# Equus caballus Histone H2A (H2AC19)

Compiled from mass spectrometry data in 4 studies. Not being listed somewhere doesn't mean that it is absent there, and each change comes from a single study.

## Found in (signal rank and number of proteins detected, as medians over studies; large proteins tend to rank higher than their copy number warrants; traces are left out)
* articular cartilage | no. 11 of 3000 (1 study)
* myofibroblasts | no. 310 of 3200 (1 study)
* uterine fluid | no. 230 of 360 (1 study)
* seminal plasma | no. 380 of 550 (1 study)